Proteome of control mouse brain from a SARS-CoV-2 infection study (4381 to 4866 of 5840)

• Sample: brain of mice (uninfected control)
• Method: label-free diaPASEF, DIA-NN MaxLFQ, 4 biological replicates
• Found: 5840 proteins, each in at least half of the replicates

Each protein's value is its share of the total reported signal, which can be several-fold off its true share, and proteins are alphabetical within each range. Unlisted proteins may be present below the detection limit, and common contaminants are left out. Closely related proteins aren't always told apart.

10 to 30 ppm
gene	description
0610012G03Rik	RIKEN cDNA 0610012G03 gene
Aaas	Aladin
Aagab	Alpha- and gamma-adaptin-binding protein p34
Aatk	Serine/threonine-protein kinase LMTK1
Abcf3	ATP-binding cassette sub-family F member 3
Ablim3	Actin-binding LIM protein 3
Acot8	Acyl-coenzyme A thioesterase 8
Actl6a	Actin-like protein 6A
Acvr1b	Activin receptor type-1B
Adar	Double-stranded RNA-specific adenosine deaminase
Adnp	Activity-dependent neuroprotector homeobox protein
Aftph	Aftiphilin
Agbl4	Cytosolic carboxypeptidase 6
Ahnak	AHNAK nucleoprotein (desmoyokin)
Ajap1	Adherens junction-associated protein 1
Akap9	A-kinase anchor protein 9
Alkbh6	Probable RNA/DNA demethylase ALKBH6
Als2	Alsin
Amt	Aminomethyltransferase, mitochondrial
Anapc4	Anaphase-promoting complex subunit 4
Ano8	Anoctamin-8
Apc	Adenomatous polyposis coli protein
Apoa2	Apolipoprotein A-II
Aqr	RNA helicase aquarius
Arfip1	Arfaptin-1
Arhgap12	Rho GTPase-activating protein 12
Arhgap31	Rho GTPase-activating protein 31
Arhgdib	Rho GDP-dissociation inhibitor 2
Asph	Aspartyl/asparaginyl beta-hydroxylase
Aspscr1	Tether containing UBX domain for GLUT4
Astn2	Astrotactin-2
Atrn	Attractin
Atxn1	Ataxin-1
Azi2	5-azacytidine-induced protein 2
B3gat3	Galactosylgalactosylxylosylprotein 3-beta-glucuronosyltransferase 3
B3glct	Beta-1,3-glucosyltransferase
Bag2	BAG family molecular chaperone regulator 2
Bag3	BAG family molecular chaperone regulator 3
Bcar1	Breast cancer anti-estrogen resistance protein 1
Bcl2l1	Bcl-2-like protein 1
Bid	BH3-interacting domain death agonist
Bmerb1	bMERB domain-containing protein 1
Borcs7	BLOC-1-related complex subunit 7
Borcs8	BLOC-1-related complex subunit 8
Brcc3	Lys-63-specific deubiquitinase BRCC36
Brd4	Bromodomain-containing protein 4
Brd7	Bromodomain-containing protein 7
C1qb	Complement C1q subcomponent subunit B
C2cd2	C2 domain-containing protein 2
Ca7	Carbonic anhydrase 7
Cald1	Caldesmon 1
Carmil1	F-actin-uncapping protein LRRC16A
Caskin2	Caskin-2
Casp6	Caspase-6
Cavin2	Caveolae-associated protein 2
Cc2d1b	Coiled-coil and C2 domain-containing protein 1B
Ccdc43	Coiled-coil domain-containing protein 43
Ccdc85c	Coiled-coil domain-containing protein 85C
Ccdc87	Coiled-coil domain-containing protein 87
Ccdc92	Coiled-coil domain-containing protein 92
Ccnyl1	Cyclin-Y-like protein 1
Cct6b	T-complex protein 1 subunit zeta-2
Cd2ap	CD2-associated protein
Cd44	CD44 antigen
Cd99l2	CD99 antigen-like protein 2
Cdh9	Cadherin-9
Cdkn2aip	CDKN2A-interacting protein
Cers4	Ceramide synthase 4
Cert1	Ceramide transfer protein
Champ1	Chromosome alignment-maintaining phosphoprotein 1
Chn2	Beta-chimaerin
Ciao1	Probable cytosolic iron-sulfur protein assembly protein CIAO1
Clec16a	Protein CLEC16A
Clic6	Chloride intracellular channel protein 6
Clip3	CAP-Gly domain-containing linker protein 3
Cnn3	Calponin-3
Cnnm3	Metal transporter CNNM3
Cnot7	CCR4-NOT transcription complex subunit 7
Cntnap4	Contactin-associated protein-like 4
Cog2	Conserved oligomeric Golgi complex subunit 2
Col6a3	Collagen, type VI, alpha 3
Commd4	COMM domain-containing protein 4
Commd7	COMM domain-containing protein 7
Coq8b	Atypical kinase COQ8B, mitochondrial
Cox15	Heme A synthase COX15
Cpne8	Copine-8
Cpne9	Copine-9
Crot	Peroxisomal carnitine O-octanoyltransferase
Csmd1	CUB and sushi domain-containing protein 1
Ctc1	CST complex subunit CTC1
Ctss	Cathepsin S
Cutc	Copper homeostasis protein cutC homolog
Cxadr	Coxsackievirus and adenovirus receptor homolog
Cyp4x1	Cytochrome P450 4X1
Cyth1	Cytohesin-1
Cyth3	Cytohesin-3
Dab1	Disabled homolog 1
Dact3	Dapper homolog 3
Dapk1	Death-associated protein kinase 1
Dbr1	Lariat debranching enzyme
Dctn5	Dynactin subunit 5
Ddc	Aromatic-L-amino-acid decarboxylase
Ddn	Dendrin
Ddx19b	RNA helicase
Depdc5	GATOR1 complex protein DEPDC5
Deptor	DEP domain-containing mTOR-interacting protein
Derl1	Derlin-1
Desi1	Desumoylating isopeptidase 1
Dguok	Deoxyguanosine kinase, mitochondrial
Disp2	Protein dispatched homolog 2
Dnajb14	DnaJ homolog subfamily B member 14
Dnajc2	DnaJ homolog subfamily C member 2
Dock5	Dedicator of cytokinesis protein 5
Dop1b	Protein DOP1B
Dpm3	Dolichol-phosphate mannosyltransferase subunit 3
Dpy19l1	Protein C-mannosyl-transferase DPY19L1
Drp2	Dystrophin-related protein 2
Dstyk	Dual serine/threonine and tyrosine protein kinase
Dus3l	tRNA-dihydrouridine(47) synthase [NAD(P)(+)]-like
Dynll2	Dynein light chain 2, cytoplasmic
Ehd2	EH domain-containing protein 2
Eif2ak4	eIF-2-alpha kinase GCN2
Eif2b3	Eukaryotic translation initiation factor 2B, subunit 3
Elac1	Zinc phosphodiesterase ELAC protein 1
Elac2	Zinc phosphodiesterase ELAC protein 2
Elfn1	Protein ELFN1
Enpp4	Bis(5'-adenosyl)-triphosphatase enpp4
Epb41	Protein 4.1
Epha7	Ephrin type-A receptor 7
Ephb3	Ephrin type-B receptor 3
Eps8	Epidermal growth factor receptor kinase substrate 8
Eps8l2	Epidermal growth factor receptor kinase substrate 8-like protein 2
Erap1	Endoplasmic reticulum aminopeptidase 1
Erg28	Ergosterol biosynthetic protein 28 homolog
Ergic2	Endoplasmic reticulum-Golgi intermediate compartment protein 2
Exosc4	Exosome complex component RRP41
Fads2	Acyl-CoA 6-desaturase
Fam110b	Protein FAM110B
Fam120b	Constitutive coactivator of peroxisome proliferator-activated receptor gamma
Fam13c	Protein FAM13C
Fam210b	Protein FAM210B, mitochondrial
Fam217b	Family with sequence similarity 217, member B
Fam98c	Family with sequence similarity 98, member C
Fbxl15	F-box/LRR-repeat protein 15
Fbxl18	F-box and leucine-rich repeat protein 18
Fbxo7	F-box only protein 7
Fer	Tyrosine-protein kinase Fer
Fgfr1op2	FGFR1 oncogene partner 2 homolog
Fhip2b	FHF complex subunit HOOK-interacting protein 2B
Fig4	Polyphosphoinositide phosphatase
Fkbp15	FK506-binding protein 15
Flrt3	Leucine-rich repeat transmembrane protein FLRT3
Fntb	Protein farnesyltransferase subunit beta
Frmd8	FERM domain-containing protein 8
Frmpd3	FERM and PDZ domain containing 3
Fut8	Alpha-(1,6)-fucosyltransferase
Fxn	Frataxin, mitochondrial
Gab1	GRB2-associated-binding protein 1
Gabarap	Gamma-aminobutyric acid receptor-associated protein
Gabra2	Gamma-aminobutyric acid receptor subunit alpha-2
Gale	UDP-glucose 4-epimerase
Galns	N-acetylgalactosamine-6-sulfatase
Gatc	Glutamyl-tRNA(Gln) amidotransferase subunit C, mitochondrial
Gbf1	Golgi-specific brefeldin A-resistance guanine nucleotide exchange factor 1
Gc	Vitamin D-binding protein
Gcc2	GRIP and coiled-coil domain-containing protein 2
Ggt1	Glutathione hydrolase 1 proenzyme
Gigyf1	GRB10-interacting GYF protein 1
Gjc2	Gap junction gamma-2 protein
Gla	Alpha-galactosidase A
Glrx2	Glutaredoxin-2, mitochondrial
Gm2a	Ganglioside GM2 activator
Gne	Bifunctional UDP-N-acetylglucosamine 2-epimerase/N-acetylmannosamine kinase
Gnpat	Dihydroxyacetone phosphate acyltransferase
Golga2	Golgin subfamily A member 2
Golga4	Golgin subfamily A member 4
Gpt2	Alanine aminotransferase 2
H2-L	H-2 class I histocompatibility antigen, L-D alpha chain
Hbs1l	HBS1-like protein
Hdac1	Histone deacetylase 1
Hdac5	Histone deacetylase 5
Hdhd5	Haloacid dehalogenase-like hydrolase domain-containing 5
Hmgcs2	Hydroxymethylglutaryl-CoA synthase, mitochondrial
Hmmr	Hyaluronan mediated motility receptor
Iba57	Iron-sulfur cluster assembly factor IBA57, mitochondrial
Ica1l	Islet cell autoantigen 1-like protein
Ifitm3	Interferon-induced transmembrane protein 3
Ighg3	Immunoglobulin heavy constant gamma 3
Il1rap	Interleukin-1 receptor accessory protein
Irf2bp1	Interferon regulatory factor 2-binding protein 1
Irf2bp2/Irf2bpl	Interferon regulatory factor 2-binding protein 2
Irf2bpl	Probable E3 ubiquitin-protein ligase IRF2BPL
Irf3	Interferon regulatory factor 3
Islr2	Immunoglobulin superfamily containing leucine-rich repeat protein 2
Isy1	Pre-mRNA-splicing factor ISY1 homolog
Itfg2	KICSTOR complex protein ITFG2
Itgb2	Integrin beta-2
Itih3	Inter-alpha-trypsin inhibitor heavy chain H3
Jak1	Tyrosine-protein kinase JAK1
Jcad	Junctional cadherin 5-associated protein
Jund	Transcription factor JunD
Jup	Junction plakoglobin
Kazn	Kazrin
Kcnb2	Potassium voltage-gated channel subfamily B member 2
Kcnh1	Voltage-gated delayed rectifier potassium channel KCNH1
Kcnh7	Voltage-gated inwardly rectifying potassium channel KCNH7
Kcnj11	ATP-sensitive inward rectifier potassium channel 11
Kcnq5	Potassium voltage-gated channel subfamily KQT member 5
Kctd4	BTB/POZ domain-containing protein KCTD4
Khdrbs2	KH domain-containing, RNA-binding, signal transduction-associated protein 2
Kif21b	Kinesin-like protein KIF21B
Kif3c	Kinesin-like protein KIF3C
Klhl9	Kelch-like protein 9
Larp6	La-related protein 6
Lbr	Delta(14)-sterol reductase LBR
Leo1	RNA polymerase-associated protein LEO1
Limd2	LIM domain-containing protein 2
Lipe	Hormone-sensitive lipase
Lmbr1	Limb region 1 protein
Lmbrd2	G-protein coupled receptor-associated protein LMBRD2
Lmf2	Lipase maturation factor 2
Lonrf2	LON peptidase N-terminal domain and ring finger 2
Lpin2	Phosphatidate phosphatase LPIN2
Lrsam1	E3 ubiquitin-protein ligase LRSAM1
Lsm6	U6 snRNA-associated Sm-like protein LSm6
Magi3	Membrane-associated guanylate kinase, WW and PDZ domain-containing protein 3
Man2b1	Lysosomal alpha-mannosidase
Map4k4	Mitogen-activated protein kinase kinase kinase kinase 4
Mapk11	Mitogen-activated protein kinase 11
Mapk4	Mitogen-activated protein kinase 4
Marcksl1	MARCKS-related protein
Mast4	Microtubule-associated serine/threonine-protein kinase 4
Matk	Megakaryocyte-associated tyrosine-protein kinase
Mblac1	Metallo-beta-lactamase domain-containing protein 1
Mboat2	Membrane-bound glycerophospholipid O-acyltransferase 2
Mcf2l	Guanine nucleotide exchange factor DBS
Mdga2	MAM domain-containing glycosylphosphatidylinositol anchor protein 2
Mef2d	Myocyte-specific enhancer factor 2D
Megf9	Multiple epidermal growth factor-like domains protein 9
Mettl13	eEF1A lysine and N-terminal methyltransferase
Mfge8	Lactadherin
Mical1	[F-actin]-monooxygenase MICAL1
Miga1	Mitoguardin 1
Mob1b/Mob1a	MOB kinase activator 1B
Mon1b	Vacuolar fusion protein MON1 homolog B
Mpdu1	Mannose-P-dolichol utilization defect 1 protein
Mpv17	Mitochondrial inner membrane protein Mpv17
Mrpl11	Large ribosomal subunit protein uL11m
Mrpl23	Large ribosomal subunit protein uL23m
Mrpl27	Large ribosomal subunit protein bL27m
Mrpl40	Large ribosomal subunit protein mL40
Mrpl51	Large ribosomal subunit protein mL51
Mrpl54	Large ribosomal subunit protein mL54
Mrpl55	Large ribosomal subunit protein mL55
Mrps26	Small ribosomal subunit protein mS26
Mta3	Metastasis-associated protein MTA3
Mtcl1	Microtubule cross-linking factor 1
Mtm1	Myotubularin
Mto1	5-taurinomethyluridine-[tRNA] synthase subunit MTO1, mitochondrial
Mtpap	Poly(A) RNA polymerase, mitochondrial
Mturn	Maturin
Mtus2	Microtubule-associated tumor suppressor candidate 2 homolog
Mul1	Mitochondrial ubiquitin ligase activator of NFKB 1
Mvb12b	Multivesicular body subunit 12B
Myl4	Myosin light chain 4
Mzt2	Mitotic-spindle organizing protein 2
Naa38	N-alpha-acetyltransferase 38, NatC auxiliary subunit
Naa50	N-alpha-acetyltransferase 50
Nap1l5	Nucleosome assembly protein 1-like 5
Ncbp2	Nuclear cap-binding protein subunit 2
Ndufaf6	NADH dehydrogenase (ubiquinone) complex I, assembly factor 6
Ndufaf7	Protein arginine methyltransferase NDUFAF7, mitochondrial
Nemf	Ribosome quality control complex subunit NEMF
Nme7	Nucleoside diphosphate kinase homolog 7
Nop58	Nucleolar protein 58
Npepl1	Probable aminopeptidase NPEPL1
Nrp1	Neuropilin-1
Nudt7	Peroxisomal coenzyme A diphosphatase NUDT7
Nup155	Nuclear pore complex protein Nup155
Nup210	Nuclear pore membrane glycoprotein 210
Nup54	Nuclear pore complex protein Nup54
Nup58	Nucleoporin p58/p45
Obp2a	Odorant-binding protein 2a
Odr4	Protein odr-4 homolog
Os9	Protein OS-9
Osbp2	Oxysterol-binding protein 2
Osbpl3	Oxysterol-binding protein-related protein 3
Otud4	OTU domain-containing protein 4
P4ha1	Prolyl 4-hydroxylase subunit alpha-1
Pakap	PALM2-AKAP2 fusion protein
Pbxip1	Pre-B-cell leukemia transcription factor-interacting protein 1
Pcbp4	Poly(rC)-binding protein 4
Pcdh17	Protocadherin 17
Pcmtd1	Protein-L-isoaspartate O-methyltransferase domain-containing protein 1
Pcnx3	Pecanex-like protein 3
Pcp4l1	Purkinje cell protein 4-like protein 1
Pcsk1	Neuroendocrine convertase 1
Pdcd4	Programmed cell death protein 4
Pde10a	cAMP and cAMP-inhibited cGMP 3',5'-cyclic phosphodiesterase 10A
Pde8a	High affinity cAMP-specific and IBMX-insensitive 3',5'-cyclic phosphodiesterase 8A
Pds5b	Sister chromatid cohesion protein PDS5 homolog B
Peak1	Inactive tyrosine-protein kinase PEAK1
Pet117	Protein PET117 homolog, mitochondrial
Phactr3	Phosphatase and actin regulator 3
Phf14	PHD finger protein 14
Phkb	Phosphorylase b kinase regulatory subunit beta
Phldb1	Pleckstrin homology-like domain family B member 1
Pi4kb	Phosphatidylinositol 4-kinase beta
Pigk	GPI-anchor transamidase
Pik3r2	Phosphatidylinositol 3-kinase regulatory subunit beta
Pip5k1a	Phosphatidylinositol 4-phosphate 5-kinase type-1 alpha
Pkia	cAMP-dependent protein kinase inhibitor alpha
Pkn1	Serine/threonine-protein kinase N1
Pla2g4e	Cytosolic phospholipase A2 epsilon
Plekha2	Pleckstrin homology domain-containing family A member 2
Plekhg5	Pleckstrin homology domain-containing family G member 5
Plpp1	Phospholipid phosphatase 1
Plppr2	Phospholipid phosphatase-related protein type 2
Plrg1	Pleiotropic regulator 1
Pltp	Phospholipid transfer protein
Plxdc2	Plexin domain-containing protein 2
Plxna3	Plexin-A3
Pnck	Calcium/calmodulin-dependent protein kinase type 1B
Podxl	Podocalyxin
Poldip3	Polymerase delta-interacting protein 3
Polr1c	DNA-directed RNA polymerases I and III subunit RPAC1
Polr2h	DNA-directed RNA polymerases I, II, and III subunit RPABC3
Ppfia1	Ppfia1 protein
Ppm1l	Protein phosphatase 1L
Ppp3cc	Serine/threonine-protein phosphatase 2B catalytic subunit gamma isoform
Ppp4r4	Serine/threonine-protein phosphatase 4 regulatory subunit 4
Pqbp1	Polyglutamine-binding protein 1
Prkci	Protein kinase C iota type
Prorsd1	Prolyl-tRNA synthetase associated domain-containing protein 1
Prp4k	Serine/threonine-protein kinase PRP4 homolog
Prpf4	U4/U6 small nuclear ribonucleoprotein Prp4
Prph	Peripherin
Prrc2a	Protein PRRC2A
Ptbp3	Polypyrimidine tract-binding protein 3
Ptpn3	Tyrosine-protein phosphatase non-receptor type 3
Ptprf	Receptor-type tyrosine-protein phosphatase F
Ptprk	Receptor-type tyrosine-protein phosphatase kappa
Q8K207	Uncharacterized protein C1orf21 homolog
Q8VE95	UPF0598 protein C8orf82 homolog
Q922M7	Ashwin
Q9CYI0	Protein Njmu-R1
Qtrt1	Queuine tRNA-ribosyltransferase catalytic subunit 1
Rab33b	Ras-related protein Rab-33B
Rad21	Double-strand-break repair protein rad21 homolog
Ranbp10	Ran-binding protein 10
Ranbp9	Ran-binding protein 9
Rasa2	Ras GTPase-activating protein 2
Rasgef1a	RasGEF domain family, member 1A
Rasgrp1	RAS guanyl-releasing protein 1
Rasgrp2	RAS guanyl-releasing protein 2
Raver1	Ribonucleoprotein PTB-binding 1
Rbbp5	Retinoblastoma-binding protein 5
Rdh11	Retinol dehydrogenase 11
Rhof	Rho-related GTP-binding protein RhoF
Rictor	Rapamycin-insensitive companion of mTOR
Rit2	GTP-binding protein Rit2
Rmdn1	Regulator of microtubule dynamics protein 1
Rmnd1	Required for meiotic nuclear division protein 1 homolog
Rnf112	RING finger protein 112
Rnf213	E3 ubiquitin-protein ligase RNF213
Rnf31	E3 ubiquitin-protein ligase RNF31
Rpa1	Replication protein A 70 kDa DNA-binding subunit
Rps6ka5	Ribosomal protein S6 kinase alpha-5
Rps6kc1	Ribosomal protein S6 kinase delta-1
Rufy2	RUN and FYVE domain-containing protein 2
Rwdd2a	RWD domain-containing protein 2A
Rwdd4	RWD domain-containing protein 4
S100a10	Protein S100-A10
S100a9	Protein S100-A9
Sart1	U4/U6.U5 tri-snRNP-associated protein 1
Sash1	SAM and SH3 domain-containing protein 1
Scly	Selenocysteine lyase
Sdc3	Syndecan-3
Sdc4	Syndecan-4
Sec14l1	SEC14-like protein 1
Sec23b	Protein transport protein Sec23B
Sephs2	Selenide, water dikinase 2
Septin10	Septin-10
Serac1	Protein SERAC1
Serpina3n	Serine protease inhibitor A3N
Serpinc1	Antithrombin-III
Serpine2	Glia-derived nexin
Sin3a	Paired amphipathic helix protein Sin3a
Sirt3	NAD-dependent protein deacetylase sirtuin-3
Slc15a2	Solute carrier family 15 member 2
Slc25a19	Mitochondrial thiamine pyrophosphate carrier
Slc25a35	Solute carrier family 25 member 35
Slc25a44	Solute carrier family 25 member 44
Slc29a1	Equilibrative nucleoside transporter 1
Slc33a1	Acetyl-coenzyme A transporter 1
Slc43a2	Large neutral amino acids transporter small subunit 4
Slc5a3	Sodium/myo-inositol cotransporter
Slc6a2	Sodium-dependent noradrenaline transporter
Slc8a3	Sodium/calcium exchanger 3
Smarca5	SWI/SNF-related matrix-associated actin-dependent regulator of chromatin subfamily A member 5
Smg1	Serine/threonine-protein kinase SMG1
Smndc1	Survival of motor neuron-related-splicing factor 30
Snrpc	U1 small nuclear ribonucleoprotein C
Snrpf	Small nuclear ribonucleoprotein F
Snx13	Sorting nexin-13
Snx18	Sorting nexin-18
Snx7	Sorting nexin-7
Sowaha	Ankyrin repeat domain-containing protein SOWAHA
Specc1l	Cytospin-A
Spryd3	SPRY domain containing 3
Sqor	Sulfide:quinone oxidoreductase, mitochondrial
Srp14	Signal recognition particle 14 kDa protein
Srprb	Signal recognition particle receptor subunit beta
St7	Suppressor of tumorigenicity 7 protein
Stau1	Double-stranded RNA-binding protein Staufen homolog 1
Stmn2	Stathmin-2
Supt16h	FACT complex subunit SPT16
Supt5h	Transcription elongation factor SPT5
Surf1	Surfeit locus protein 1
Synm	Synemin
Syt11	Synaptotagmin-11
Syt6	Synaptotagmin-6
Tab1	TGF-beta-activated kinase 1 and MAP3K7-binding protein 1
Tbc1d1	TBC1 domain family member 1
Tbc1d25	TBC1 domain family member 25
Tbc1d7	TBC1 domain family member 7
Tbk1	Serine/threonine-protein kinase TBK1
Tcof1	Treacle protein
Tdrd7	Tudor domain-containing protein 7
Tdrkh	Tudor and KH domain-containing protein
Tfip11	Tuftelin-interacting protein 11
Tgoln1	Trans-Golgi network integral membrane protein 1
Th	Tyrosine 3-monooxygenase
Thoc2	THO complex subunit 2
Tlcd1	TLC domain-containing protein 1
Tle3	Transducin-like enhancer protein 3
Tmed2	Transmembrane emp24 domain-containing protein 2
Tmeff1	Tomoregulin-1
Tmem120a	Transmembrane protein 120A
Tmem151a	Transmembrane protein 151A
Tmem177	Transmembrane protein 177
Tmem41b	Transmembrane protein 41B
Tmem63c	Osmosensitive cation channel TMEM63C
Tmem87a	Transmembrane protein 87A
Tnfrsf21	Tumor necrosis factor receptor superfamily member 21
Tomm7	Mitochondrial import receptor subunit TOM7 homolog
Tor1aip2	Torsin-1A-interacting protein 2
Tpbg	Trophoblast glycoprotein
Tpgs1	Tubulin polyglutamylase complex subunit 1
Trappc13	Trafficking protein particle complex subunit 13
Trmt10c	tRNA methyltransferase 10 homolog C
Tsc22d3	TSC22 domain family protein 3
Tspan7	Tetraspanin-7
Tssc4	U5 small nuclear ribonucleoprotein TSSC4
Ttbk1	Tau-tubulin kinase 1
Ttc39c	Tetratricopeptide repeat protein 39C
Tub	Tubby protein
Txndc9	Thioredoxin domain-containing protein 9
Ubac1	Ubiquitin-associated domain-containing protein 1
Ubash3b	Ubiquitin-associated and SH3 domain-containing protein B
Ube2g2	Ubiquitin-conjugating enzyme E2 G2
Ube2j1	Ubiquitin-conjugating enzyme E2 J1
Ube2r2	Ubiquitin-conjugating enzyme E2 R2
Ubr7	Putative E3 ubiquitin-protein ligase UBR7
Unc5a	Netrin receptor UNC5A
Unc80	Protein unc-80 homolog
Urgcp	Up-regulator of cell proliferation
Usp19	Ubiquitin carboxyl-terminal hydrolase 19
Usp46	Ubiquitin carboxyl-terminal hydrolase 46
Vars2	Valine--tRNA ligase, mitochondrial
Vasp	Vasodilator-stimulated phosphoprotein
Vezt	Vezatin
Vps37c	Vacuolar protein sorting-associated protein 37C
Wars2	Tryptophan--tRNA ligase, mitochondrial
Wdr5	WD repeat-containing protein 5
Wdr81	WD repeat-containing protein 81
Wwp1	NEDD4-like E3 ubiquitin-protein ligase WWP1
Xpot	Exportin-T
Ybx1	Y-box-binding protein 1
Ythdc2	3'-5' RNA helicase YTHDC2
Zbtb16	Zinc finger and BTB domain containing 16
Zcchc18	Zinc finger CCHC domain-containing protein 18
Zfyve19	Abscission/NoCut checkpoint regulator
Zmpste24	CAAX prenyl protease 1 homolog
Znf638	Zinc finger protein 638
Zyg11b	Protein zyg-11 homolog B